## 11-Octadecenoic acid

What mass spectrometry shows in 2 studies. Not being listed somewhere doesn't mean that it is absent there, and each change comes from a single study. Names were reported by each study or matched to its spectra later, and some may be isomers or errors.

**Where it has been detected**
  brain (Mesocricetus auratus)	1 study
  cultured cells (Staphylococcus aureus)	1 study

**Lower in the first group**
  cells of Staphylococcus aureus hVISA strain MM66; VISA mutant 3 vs parent strain MM66: quantified only in MM66 parent (n=3)